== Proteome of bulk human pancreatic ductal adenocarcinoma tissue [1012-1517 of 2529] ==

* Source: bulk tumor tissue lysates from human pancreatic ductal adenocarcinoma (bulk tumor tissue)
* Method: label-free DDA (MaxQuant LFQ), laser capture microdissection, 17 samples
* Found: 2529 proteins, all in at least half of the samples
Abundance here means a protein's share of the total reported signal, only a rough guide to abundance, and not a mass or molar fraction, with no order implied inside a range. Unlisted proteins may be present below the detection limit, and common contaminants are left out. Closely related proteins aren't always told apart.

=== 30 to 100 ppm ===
gene_name,description
ABCE1,ATP-binding cassette sub-family E member 1
ABCF1,ATP-binding cassette sub-family F member 1
ABHD10,"Palmitoyl-protein thioesterase ABHD10, mitochondrial"
ACADM,"Medium-chain specific acyl-CoA dehydrogenase, mitochondrial"
ACBD3,Golgi resident protein GCP60
ACOT9,"Acyl-coenzyme A thioesterase 9, mitochondrial"
ACP1,Low molecular weight phosphotyrosine protein phosphatase
ACSL1,Long-chain-fatty-acid--CoA ligase 1
ACSL3,Fatty acid CoA ligase Acsl3
ACSL5/ACSL6,Long-chain-fatty-acid--CoA ligase 5
ADD3,Gamma-adducin
ADIRF,Adipogenesis regulatory factor
AGT,Angiotensinogen
AHNAK2,Protein AHNAK2
AIFM1,"Apoptosis-inducing factor 1, mitochondrial"
AIP,AH receptor-interacting protein
AKR1B10/AKR1B15,Aldo-keto reductase family 1 member B10
AKR7A3/AKR7L,Aldo-keto reductase family 7 member A3
ALDH18A1,Delta-1-pyrroline-5-carboxylate synthase
ALDH3A2,Aldehyde dehydrogenase family 3 member A2
ALDH7A1,Alpha-aminoadipic semialdehyde dehydrogenase
ALYREF,THO complex subunit 4
ANG,Angiogenin
ANKFY1,Rabankyrin-5
ANP32B,Acidic leucine-rich nuclear phosphoprotein 32 family member B
ANP32E,Acidic leucine-rich nuclear phosphoprotein 32 family member E
AP1B1,AP-1 complex subunit beta-1
AP2A2,AP-2 complex subunit alpha-2
AP2M1,AP-2 complex subunit mu
AP3B1/AP3B2,AP-3 complex subunit beta-1
AP3D1,AP-3 complex subunit delta-1
AP3M1,AP-3 complex subunit mu-1
API5,Apoptosis inhibitor 5
APOA2,Apolipoprotein A-II
APPL1,DCC-interacting protein 13-alpha
ARL6IP5,PRA1 family protein 3
ARL8A/ARL8B,ADP-ribosylation factor-like protein 8A
ARPC5L,Actin-related protein 2/3 complex subunit 5-like protein
ATAD3A,ATPase family AAA domain-containing protein 3A
ATP2B4,Plasma membrane calcium-transporting ATPase 4
ATP5ME,"ATP synthase F(0) complex subunit e, mitochondrial"
ATP5MG,"ATP synthase F(0) complex subunit g, mitochondrial"
ATP5MK,"ATP synthase F(0) complex subunit k, mitochondrial"
ATP5PF,"ATP synthase peripheral stalk subunit F6, mitochondrial"
ATP6V0D1,V-type proton ATPase subunit d 1
BLMH,Bleomycin hydrolase
BLVRA,Biliverdin reductase A
BOLA2,BolA-like protein 2
BPI,Bactericidal permeability-increasing protein
BPNT1,"3'(2'),5'-bisphosphate nucleotidase 1"
BROX,BRO1 domain-containing protein BROX
C1QB,Complement C1q subcomponent subunit B
C1QBP,"Complement component 1 Q subcomponent-binding protein, mitochondrial"
C2,Complement C2
C6,Complement component C6
C8A,Complement component C8 alpha chain
C8G,Complement component C8 gamma chain
CACYBP,Calcyclin-binding protein
CAD,Multifunctional protein CAD
CAMK2D,Calcium/calmodulin-dependent protein kinase type II subunit delta
CAPRIN1,Caprin-1
CAPS,Calcyphosin
CARS1,"Cysteine--tRNA ligase, cytoplasmic"
CAVIN3,Caveolae-associated protein 3
CBR3,Carbonyl reductase [NADPH] 3
CCAR2,Cell cycle and apoptosis regulator protein 2
CCDC47,PAT complex subunit CCDC47
CD14,Monocyte differentiation antigen CD14
CD163,Scavenger receptor cysteine-rich type 1 protein M130
CD2AP,CD2-associated protein
CD81,CD81 antigen
CD9,CD9 antigen
CDC5L,Cell division cycle 5-like protein
CDH1,Cadherin-1
CEACAM6,Cell adhesion molecule CEACAM6
CES1/CES1P1,Liver carboxylesterase 1
CFD,Complement factor D
CFHR1,Complement factor H-related protein 1
CFI,Complement factor I
CHD4/CHD5,Chromodomain-helicase-DNA-binding protein 4
CHGB,Secretogranin-1
CISD1,CDGSH iron-sulfur domain-containing protein 1
CKB,Creatine kinase B-type
CLEC11A,C-type lectin domain family 11 member A
CLNS1A,Methylosome subunit pICln
CMA1,Chymase
COLGALT1,Procollagen galactosyltransferase 1
COMT,Catechol O-methyltransferase
COPS4,COP9 signalosome complex subunit 4
CORO7/PAM16,Coronin-7
CPA3,Mast cell carboxypeptidase A
CPNE1,Copine-1
CPT2,"Carnitine O-palmitoyltransferase 2, mitochondrial"
CPVL,Probable serine carboxypeptidase CPVL
CRABP2,Cellular retinoic acid-binding protein 2
CRIP1,Cysteine-rich protein 1
CRTAP,Cartilage-associated protein
CSDE1,Cold shock domain-containing protein E1
CSNK2A1/CSNK2A3,Casein kinase II subunit alpha
CST3,Cystatin-C
CTBP1,C-terminal-binding protein 1
CTHRC1,Collagen triple helix repeat-containing protein 1
CTSA,Lysosomal protective protein
CYB5A,Cytochrome b5
CYB5R1,NADH-cytochrome b5 reductase 1
CYBB/NOX1,NADPH oxidase 2
CYRIB,CYFIP-related Rac1 interactor B
DAZAP1,DAZ-associated protein 1
DBN1,Drebrin
DDX19A/DDX19B,ATP-dependent RNA helicase DDX19A
DEK,Protein DEK
DIABLO,Diablo IAP-binding mitochondrial protein
DIAPH1,Protein diaphanous homolog 1
DMD,Dystrophin
DNAJA1,DnaJ homolog subfamily A member 1
DNAJC11,DnaJ homolog subfamily C member 11
DNM1L,Dynamin-1-like protein
DSG2,Desmoglein-2
DTX3L,E3 ubiquitin-protein ligase DTX3L
DUSP3,Dual specificity protein phosphatase 3
DYNC1LI2,Cytoplasmic dynein 1 light intermediate chain 2
DYNLRB1/DYNLRB2,Dynein light chain roadblock-type 1
ECI1,"Enoyl-CoA delta isomerase 1, mitochondrial"
ECM1,Extracellular matrix protein 1
EIF2A,Eukaryotic translation initiation factor 2A
EIF3D,Eukaryotic translation initiation factor 3 subunit D
EIF3E,Eukaryotic translation initiation factor 3 subunit E
EIF3F,Eukaryotic translation initiation factor 3 subunit F
EIF3G,Eukaryotic translation initiation factor 3 subunit G
EIF3I,Eukaryotic translation initiation factor 3 subunit I
EIF3J,Eukaryotic translation initiation factor 3 subunit J
EIF3K,Eukaryotic translation initiation factor 3 subunit K
EIF4A3,Eukaryotic initiation factor 4A-III
EIF4B,Eukaryotic translation initiation factor 4B
EIF5,Eukaryotic translation initiation factor 5
ELANE,Neutrophil elastase
ELN,Elastin
ELOC,Elongin-C
EMD,Emerin
EML2,Echinoderm microtubule-associated protein-like 2
ENAH,Protein enabled homolog
ENDOD1,Endonuclease domain-containing 1 protein
ENO2,Gamma-enolase
EPB41,Protein 4.1
EPCAM,Epithelial cell adhesion molecule
EPS15L1,Epidermal growth factor receptor substrate 15-like 1
EPX,Eosinophil peroxidase
ERAP1,Endoplasmic reticulum aminopeptidase 1
ERGIC1,Endoplasmic reticulum-Golgi intermediate compartment protein 1
ESYT2,Extended synaptotagmin-2
ETF1,Eukaryotic peptide chain release factor subunit 1
EWSR1,RNA-binding protein EWS
FAF2,FAS-associated factor 2
FAM162A,Protein FAM162A
FCGBP,IgGFc-binding protein
FHL3,Four and a half LIM domains protein 3
FKBP10,Peptidyl-prolyl cis-trans isomerase FKBP10
FKBP4,Peptidyl-prolyl cis-trans isomerase FKBP4
FLII,Protein flightless-1 homolog
FLOT1,Flotillin-1
FLOT2,Flotillin-2
FMOD,Fibromodulin
FUBP3,Far upstream element-binding protein 3
FUS,RNA-binding protein FUS
FXR1,RNA-binding protein FXR1
GALE,UDP-glucose 4-epimerase
GALM,Galactose mutarotase
GART,Trifunctional purine biosynthetic protein adenosine-3
GBP1/GBP3,Guanylate-binding protein 1
GCA,Grancalcin
GET3,ATPase GET3
GGCT,Gamma-glutamylcyclotransferase
GLB1/GLB1L,Beta-galactosidase
GNAQ,Guanine nucleotide-binding protein G(q) subunit alpha
GNPDA1,Glucosamine-6-phosphate deaminase 1
GOLGA3,Golgin subfamily A member 3
GOLM1,Golgi membrane protein 1
GORASP2,Golgi reassembly-stacking protein 2
GRB2,Growth factor receptor-bound protein 2
GRHPR,Glyoxylate reductase/hydroxypyruvate reductase
GRN,Progranulin
GSPT1/GSPT2,Eukaryotic peptide chain release factor GTP-binding subunit ERF3A
GSS,Glutathione synthetase
GTF2I/GTF2IRD2/GTF2IRD2B,General transcription factor II-I
GYG1,Glycogenin-1
H1-3,Histone H1.3
H6PD,GDH/6PGL endoplasmic bifunctional protein
HACD3,Very-long-chain (3R)-3-hydroxyacyl-CoA dehydratase 3
HADH,"Hydroxyacyl-coenzyme A dehydrogenase, mitochondrial"
HAGH,"Hydroxyacylglutathione hydrolase, mitochondrial"
HARS1,"Histidine--tRNA ligase, cytoplasmic"
HDAC1,Histone deacetylase 1
HEBP2,Heme-binding protein 2
HEXA,Beta-hexosaminidase subunit alpha
HIBADH,"3-hydroxyisobutyrate dehydrogenase, mitochondrial"
HLA-C,"HLA class I histocompatibility antigen, C alpha chain"
HMGA1,High mobility group protein HMG-I/HMG-Y
HNMT,Histamine N-methyltransferase
HNRNPA0,Heterogeneous nuclear ribonucleoprotein A0
HNRNPAB,Heterogeneous nuclear ribonucleoprotein A/B
HPRT1,Hypoxanthine-guanine phosphoribosyltransferase
HSD17B11,Estradiol 17-beta-dehydrogenase 11
HSD17B12,Very-long-chain 3-oxoacyl-CoA reductase
HSPA2,Heat shock-related 70 kDa protein 2
HSPA6/HSPA7,Heat shock 70 kDa protein 6
HSPB6,Heat shock protein beta-6
HUWE1,E3 ubiquitin-protein ligase HUWE1
IARS2,"Isoleucine--tRNA ligase, mitochondrial"
IDH3A,"Isocitrate dehydrogenase [NAD] subunit alpha, mitochondrial"
IGFBP3,Insulin-like growth factor-binding protein 3
IGFBP7,Insulin-like growth factor-binding protein 7
IGHV1-2,Immunoglobulin heavy variable 1-2
IGHV1-46,Immunoglobulin heavy variable 1-46
IGHV3-15,Immunoglobulin heavy variable 3-15
IGHV3-30/IGHV3-23,Immunoglobulin heavy variable 3-30
IGHV3-43,Immunoglobulin heavy variable 3-43
IGHV4-61/IGHV4-59/IGHV4-34/…,Immunoglobulin heavy variable 4-61
IGLV1-51,Immunoglobulin lambda variable 1-51
IGLV3-21,Immunoglobulin lambda variable 3-21
IKBIP,Inhibitor of nuclear factor kappa-B kinase-interacting protein
INF2,Inverted formin-2
IPO7,Importin-7
ISLR,Immunoglobulin superfamily containing leucine-rich repeat protein
IST1,IST1 homolog
ITGA1,Integrin alpha-1
ITGB6,Integrin beta-6
ITPR3,"Inositol 1,4,5-trisphosphate-gated calcium channel ITPR3"
IVD,"Isovaleryl-CoA dehydrogenase, mitochondrial"
KHDRBS1/KHDRBS2,"KH domain-containing, RNA-binding, signal transduction-associated protein 1"
KIAA1217,Sickle tail protein homolog
LACTB,"Serine beta-lactamase-like protein LACTB, mitochondrial"
LAD1,Ladinin-1
LAMA3,Laminin subunit alpha-3
LAMTOR1,Ragulator complex protein LAMTOR1
LARS1,"Leucine--tRNA ligase, cytoplasmic"
LEMD2,LEM domain-containing protein 2
LGALS9/LGALS9B/LGALS9C,Galectin-9
LGMN,Legumain
LONP1,"Lon protease homolog, mitochondrial"
LRG1,Leucine-rich alpha-2-glycoprotein
LRPAP1,Alpha-2-macroglobulin receptor-associated protein
LRRC47,Leucine-rich repeat-containing protein 47
LTBP4,Latent-transforming growth factor beta-binding protein 4
LUC7L2,Putative RNA-binding protein Luc7-like 2
M6PR,Cation-dependent mannose-6-phosphate receptor
MACF1,"Microtubule-actin cross-linking factor 1, isoforms 1/2/3/4/5"
MAOA,Amine oxidase [flavin-containing] A
MAOB,Amine oxidase [flavin-containing] B
MAP1B,Microtubule-associated protein 1B
MAP1S,Microtubule-associated protein 1S
MAP2K2,Dual specificity mitogen-activated protein kinase kinase 2
MAPK3,Mitogen-activated protein kinase 3
MARCKS,Myristoylated alanine-rich C-kinase substrate
MARS1,"Methionine--tRNA ligase, cytoplasmic"
MCCC2,"Methylcrotonoyl-CoA carboxylase beta chain, mitochondrial"
MCU,"Calcium uniporter protein, mitochondrial"
ME2,"NAD-dependent malic enzyme, mitochondrial"
MFGE8,Lactadherin
MGST3,"Glutathione S-transferase 3, mitochondrial"
MISP,Mitotic interactor and substrate of PLK1
MMP2,72 kDa type IV collagenase
MOB1A,MOB kinase activator 1A
MOGS,Mannosyl-oligosaccharide glucosidase
MPRIP,Myosin phosphatase Rho-interacting protein
MPST,3-mercaptopyruvate sulfurtransferase
MRC1,Macrophage mannose receptor 1
MRC2,C-type mannose receptor 2
MTAP,S-methyl-5'-thioadenosine phosphorylase
MTDH,Protein LYRIC
MUC13,Mucin-13
MYADM,Myeloid-associated differentiation marker
MYO1B,Unconventional myosin-Ib
MYO1E,Unconventional myosin-Ie
NACA/NACA4P,Nascent polypeptide-associated complex subunit alpha
NAP1L1,Nucleosome assembly protein 1-like 1
NASP,Nuclear autoantigenic sperm protein
NCEH1,Neutral cholesterol ester hydrolase 1
NDUFA8,NADH dehydrogenase [ubiquinone] 1 alpha subcomplex subunit 8
NDUFB10,NADH dehydrogenase [ubiquinone] 1 beta subcomplex subunit 10
NDUFS2,"NADH dehydrogenase [ubiquinone] iron-sulfur protein 2, mitochondrial"
NDUFS3,"NADH dehydrogenase [ubiquinone] iron-sulfur protein 3, mitochondrial"
NDUFV1,"NADH dehydrogenase [ubiquinone] flavoprotein 1, mitochondrial"
NDUFV2,"NADH dehydrogenase [ubiquinone] flavoprotein 2, mitochondrial"
NEDD8,Ubiquitin-like protein NEDD8
NES,Nestin
NEXN,Nexilin
NFKB1,Nuclear factor NF-kappa-B p105 subunit
NMT1/NMT2,Glycylpeptide N-tetradecanoyltransferase 1
NOMO2/NOMO3/NOMO1,BOS complex subunit NOMO2
NOP56,Nucleolar protein 56
NOP58,Nucleolar protein 58
NPTN,Neuroplastin
NUCB2,Nucleobindin-2
NUDC,Nuclear migration protein nudC
NUDT21,Cleavage and polyadenylation specificity factor subunit 5
OAS2,2'-5'-oligoadenylate synthase 2
OCIAD1,OCIA domain-containing protein 1
OCIAD2,OCIA domain-containing protein 2
OLA1,Obg-like ATPase 1
OLFML1,Olfactomedin-like protein 1
OLFML3,Olfactomedin-like protein 3
OPA1,"Dynamin-like GTPase OPA1, mitochondrial"
PABPC4/PABPC4L,Polyadenylate-binding protein 4
PACSIN2,Protein kinase C and casein kinase substrate in neurons protein 2
PAFAH1B2,Platelet-activating factor acetylhydrolase IB subunit alpha2
PAFAH1B3,Platelet-activating factor acetylhydrolase IB subunit alpha1
PAPSS1,Bifunctional 3'-phosphoadenosine 5'-phosphosulfate synthase 1
PAPSS2,Bifunctional 3'-phosphoadenosine 5'-phosphosulfate synthase 2
PARP4,Protein mono-ADP-ribosyltransferase PARP4
PARVA/PARVB,Alpha-parvin
PCK2/PCK1,"Phosphoenolpyruvate carboxykinase [GTP], mitochondrial"
PCMT1,Protein-L-isoaspartate(D-aspartate) O-methyltransferase
PCYOX1,Prenylcysteine oxidase 1
PDAP1,28 kDa heat- and acid-stable phosphoprotein
PDCD5,Programmed cell death protein 5
PDHA1,"Pyruvate dehydrogenase E1 component subunit alpha, somatic form, mitochondrial"
PDIA5,Protein disulfide-isomerase A5
PDXDC1/PDXDC2P,Pyridoxal-dependent decarboxylase domain-containing protein 1
PEPD,Xaa-Pro dipeptidase
PFN2,Profilin-2
PGLYRP2,N-acetylmuramoyl-L-alanine amidase
PGRMC2,Membrane-associated progesterone receptor component 2
PHGDH,D-3-phosphoglycerate dehydrogenase
PHPT1,14 kDa phosphohistidine phosphatase
PICALM,Phosphatidylinositol-binding clathrin assembly protein
PITPNB,Phosphatidylinositol transfer protein beta isoform
PITRM1,"Presequence protease, mitochondrial"
PKP3,Plakophilin-3
PLBD1,Phospholipase B-like 1
PLCG2,"1-phosphatidylinositol 4,5-bisphosphate phosphodiesterase gamma-2"
PLOD1,"Procollagen-lysine,2-oxoglutarate 5-dioxygenase 1"
PLOD2,"Procollagen-lysine,2-oxoglutarate 5-dioxygenase 2"
PLOD3,Multifunctional procollagen lysine hydroxylase and glycosyltransferase LH3
PLS1,Plastin-1
PLSCR1,Phospholipid scramblase 1
PMM2/PMM1,Phosphomannomutase 2
PNPO,Pyridoxine-5'-phosphate oxidase
PPP3CA,Protein phosphatase 3 catalytic subunit alpha
PREP,Prolyl endopeptidase
PRKACA,cAMP-dependent protein kinase catalytic subunit alpha
PRKAR1A,cAMP-dependent protein kinase type I-alpha regulatory subunit
PRKRA,Interferon-inducible double-stranded RNA-dependent protein kinase activator A
PRMT1/PRMT8,Protein arginine N-methyltransferase 1
PRPF8,Pre-mRNA-processing-splicing factor 8
PSMA2,Proteasome subunit alpha type-2
PSMB2,Proteasome subunit beta type-2
PSMB3,Proteasome subunit beta type-3
PSMB9,Proteasome subunit beta type-9
PSMC1,26S proteasome regulatory subunit 4
PSMC3,26S proteasome regulatory subunit 6A
PSMC5,26S proteasome regulatory subunit 8
PSMD10,26S proteasome non-ATPase regulatory subunit 10
PSMD12,26S proteasome non-ATPase regulatory subunit 12
PSMD14,26S proteasome non-ATPase regulatory subunit 14
PSMD4/PIPSL,26S proteasome non-ATPase regulatory subunit 4
PSMD5,26S proteasome non-ATPase regulatory subunit 5
PTGIS,Prostacyclin synthase
PTGR1,Prostaglandin reductase 1
PTPN6,Tyrosine-protein phosphatase non-receptor type 6
PTPRC,Receptor-type tyrosine-protein phosphatase C
PUF60,Poly(U)-binding-splicing factor PUF60
PURA,Transcriptional activator protein Pur-alpha
PYCARD,Apoptosis-associated speck-like protein containing a CARD
QSOX1,Sulfhydryl oxidase 1
RAB10,Ras-related protein Rab-10
RAB18,Ras-related protein Rab-18
RAB21,Ras-related protein Rab-21
RAD50,DNA repair protein RAD50
RAI14,Ankycorbin
RANBP1,Ran-specific GTPase-activating protein
RANBP2,E3 SUMO-protein ligase RanBP2
RBM14,RNA-binding protein 14
RBM3,RNA-binding protein 3
RBP1,Retinol-binding protein 1
RBP4,Retinol-binding protein 4
RCN2,Reticulocalbin-2
RDH11,Retinol dehydrogenase 11
RNF213,E3 ubiquitin-protein ligase RNF213
ROCK2,Rho-associated protein kinase 2
RPL10/RPL10L,Large ribosomal subunit protein uL16
RPL13A/RPL13AP3,Large ribosomal subunit protein uL13
RPL15,Large ribosomal subunit protein eL15
RPL18A,Large ribosomal subunit protein eL20
RPL21,Large ribosomal subunit protein eL21
RPL24,Large ribosomal subunit protein eL24
RPL27,Large ribosomal subunit protein eL27
RPS10/RPS10P5,Small ribosomal subunit protein eS10
RPS23,Small ribosomal subunit protein uS12
RPS28,Small ribosomal subunit protein eS28
RPS7,Small ribosomal subunit protein eS7
RTRAF,"RNA transcription, translation and transport factor protein"
S100A14,Protein S100-A14
S100A16,Protein S100-A16
SACM1L,Phosphatidylinositol-3-phosphatase SAC1
SAFB,Scaffold attachment factor B1
SAFB2,Scaffold attachment factor B2
SARNP,SAP domain-containing ribonucleoprotein
SBDS,Ribosome maturation protein SBDS
SCAMP2,Secretory carrier-associated membrane protein 2
SCFD1,Sec1 family domain-containing protein 1
SCRN1,Secernin-1
SEC23B,Protein transport protein Sec23B
SEC23IP,SEC23-interacting protein
SEC24C,Protein transport protein Sec24C
SEC61A1/SEC61A2,Protein transport protein Sec61 subunit alpha isoform 1
SERBP1,SERPINE1 mRNA-binding protein 1
SERPINB9/SERPINB8,Serpin B9
SERPIND1,Heparin cofactor 2
SF1,Splicing factor 1
SF3A1,Splicing factor 3A subunit 1
SF3A3,Splicing factor 3A subunit 3
SF3B1,Splicing factor 3B subunit 1
SF3B2,Splicing factor 3B subunit 2
SFRP2,Secreted frizzled-related protein 2
SH3GLB2,Endophilin-B2
SHMT2,"Serine hydroxymethyltransferase, mitochondrial"
SKP1,S-phase kinase-associated protein 1
SLC25A1,"Tricarboxylate transport protein, mitochondrial"
SLC25A13,"Electrogenic aspartate/glutamate antiporter SLC25A13, mitochondrial"
SLC3A2,Amino acid transporter heavy chain SLC3A2
SLC4A1,Band 3 anion transport protein
SLIRP,"SRA stem-loop-interacting RNA-binding protein, mitochondrial"
SMARCA5,SWI/SNF-related matrix-associated actin-dependent regulator of chromatin subfamily A member 5
SNAP23,Synaptosomal-associated protein 23
SNRNP200,U5 small nuclear ribonucleoprotein 200 kDa helicase
SNRNP70,U1 small nuclear ribonucleoprotein 70 kDa
SNRPA,U1 small nuclear ribonucleoprotein A
SNRPB/SNRPN,Small nuclear ribonucleoprotein-associated proteins B and B'
SNRPD3,Small nuclear ribonucleoprotein Sm D3
SNRPF,Small nuclear ribonucleoprotein F
SNX27,Sorting nexin-27
SORBS3,Vinexin
SPCS1,Signal peptidase complex subunit 1
SPCS2,Signal peptidase complex subunit 2
SPON1,Spondin-1
SPR/NFIL3,Sepiapterin reductase
SRC/SRMS,Proto-oncogene tyrosine-protein kinase Src
SRP72,Signal recognition particle subunit SRP72
SRPRB,Signal recognition particle receptor subunit beta
SRRM2,Serine/arginine repetitive matrix protein 2
SRRT,Serrate RNA effector molecule homolog
SSBP1,"Single-stranded DNA-binding protein, mitochondrial"
STING1,Stimulator of interferon genes protein
STK24,Serine/threonine-protein kinase 24
STOML2,"Stomatin-like protein 2, mitochondrial"
STT3B,Dolichyl-diphosphooligosaccharide--protein glycosyltransferase subunit STT3B
STX7,Syntaxin-7
SULT1A1/SULT1C4,Sulfotransferase 1A1
SUPT16H,FACT complex subunit SPT16
SUSD2,Sushi domain-containing protein 2
SVIL,Supervillin
SYAP1,Synapse-associated protein 1
TACSTD2,Tumor-associated calcium signal transducer 2
TAP1,Antigen peptide transporter 1
TAP2,Antigen peptide transporter 2
TAPBP,Tapasin
TARDBP,TAR DNA-binding protein 43
TARS1,"Threonine--tRNA ligase 1, cytoplasmic"
TBL2,Transducin beta-like protein 2
TFRC,Transferrin receptor protein 1
THRAP3,Thyroid hormone receptor-associated protein 3
TJP1,Tight junction protein 1
TM9SF2,Transmembrane 9 superfamily member 2
TM9SF4,Transmembrane 9 superfamily member 4
TMED4,Transmembrane emp24 domain-containing protein 4
TMX1,Thioredoxin-related transmembrane protein 1
TNPO1,Transportin-1
TNXB/TNXA,Tenascin-X
TOMM70,Mitochondrial import receptor subunit TOM70
TOP1/TOP1MT,DNA topoisomerase 1
TOR1AIP1,Torsin-1A-interacting protein 1
TPR,Nucleoprotein TPR
TRAP1,"Heat shock protein 75 kDa, mitochondrial"
TRIM25,E3 ubiquitin/ISG15 ligase TRIM25
TRIP6,Thyroid receptor-interacting protein 6
TSN,Translin
TTLL12,Tubulin--tyrosine ligase-like protein 12
TUBB2A,Tubulin beta-2A chain
TWF1,Twinfilin-1
TWF2/TLR9,Twinfilin-2
TXNDC12,Thioredoxin domain-containing protein 12
U2AF2,Splicing factor U2AF 65 kDa subunit
UBA6,Ubiquitin-like modifier-activating enzyme 6
UBE2I,SUMO-conjugating enzyme UBC9
UBE2K,Ubiquitin-conjugating enzyme E2 K
UBE2L3,Ubiquitin-conjugating enzyme E2 L3
UBE2M,NEDD8-conjugating enzyme Ubc12
UBE2V2,Ubiquitin-conjugating enzyme E2 variant 2
UBQLN1,Ubiquilin-1
UCHL3,Ubiquitin carboxyl-terminal hydrolase isozyme L3
UFC1,Ubiquitin-fold modifier-conjugating enzyme 1
UFM1,Ubiquitin-fold modifier 1
USP7,Ubiquitin carboxyl-terminal hydrolase 7
USP9X,Ubiquitin carboxyl-terminal hydrolase 9X
VAMP2/VAMP1,Vesicle-associated membrane protein 2
VAMP8,Vesicle-associated membrane protein 8
VAPA,Vesicle-associated membrane protein-associated protein A
VAPB,Vesicle-associated membrane protein-associated protein B/C
VIL1,Villin-1
VPS29,Vacuolar protein sorting-associated protein 29
VPS4B/FIGNL1,Vacuolar protein sorting-associated protein 4B
VWA1,von Willebrand factor A domain-containing protein 1
VWF,von Willebrand factor
WDFY1,WD repeat and FYVE domain-containing protein 1
YARS1,"Tyrosine--tRNA ligase, cytoplasmic"
ZC3HAV1,Zinc finger CCCH-type antiviral protein 1